# Metabolic enzyme changes after H-RAS G12V expression in immortalized human TIG-3 fibroblasts

Human TIG-3 fibroblasts immortalized with hTERT and the SV40 T antigens were transformed further with H-RAS G12V. This constitutively active RAS mutant drives MAPK and PI3K signalling. RAS-transformed and immortalized parent cells were compared by targeted MRM quantification of metabolic enzymes against heavy recombinant protein standards.

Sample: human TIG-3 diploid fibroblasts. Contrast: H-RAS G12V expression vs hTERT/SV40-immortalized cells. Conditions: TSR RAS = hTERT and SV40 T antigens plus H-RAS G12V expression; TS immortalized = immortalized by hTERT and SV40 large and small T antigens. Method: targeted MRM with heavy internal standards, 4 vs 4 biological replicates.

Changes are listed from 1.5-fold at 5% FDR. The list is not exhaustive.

Of 26 proteins tested, 5 were higher and 2 lower in “TSR RAS” than in “TS immortalized”.

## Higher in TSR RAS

| gene | protein id | name | factor | same direction in |
| --- | --- | --- | --- | --- |
| HCCS | P53701 | Holocytochrome c-type synthase | 2.9× | 4/4 |
| RPIA | P49247 | Ribose-5-phosphate isomerase | 1.9× | 4/4 |
| HMGCS1 | Q01581 | Hydroxymethylglutaryl-CoA synthase, cytoplasmic | 1.8× | 4/4 |
| GLUD1 | P00367 | Glutamate dehydrogenase 1, mitochondrial | 1.5× | 4/4 |

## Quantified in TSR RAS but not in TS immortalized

| gene | accession | name | replicates detected |
| --- | --- | --- | --- |
| SPHK1 | Q9NYA1 | Sphingosine kinase 1 | 4/4 |

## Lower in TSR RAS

| gene | protein id | name | factor | same direction in |
| --- | --- | --- | --- | --- |
| MGLL | Q99685 | Monoglyceride lipase | 3.3× | 2/2 |
| HMGCL | P35914 | Hydroxymethylglutaryl-CoA lyase, mitochondrial | 1.6× | 4/4 |

Several enzymes rise: cytoplasmic HMGCS1 of the mevalonate/cholesterol pathway, GLUD1, which feeds glutamate into the TCA cycle, and holocytochrome c synthase. Sphingosine kinase 1 was detected in the RAS cells but not in the immortalized parent cells, and monoglyceride lipase falls. The Myc-transformed line shares much of this pattern, so part of it may reflect transformation generally.